# Gallus gallus LCAT (Phosphatidylcholine-sterol acyltransferase)

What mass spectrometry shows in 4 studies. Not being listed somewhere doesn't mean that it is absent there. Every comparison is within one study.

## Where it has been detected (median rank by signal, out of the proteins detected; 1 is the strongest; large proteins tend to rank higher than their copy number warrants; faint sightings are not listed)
blood plasma [#100 of 410 (2 studies, 95 to 110)]
bursa of Fabricius (Gallus gallus with Reticuloendotheliosis virus) [#2700 of 5600 (1 study)]
liver [#3300 of 5300 (1 study)]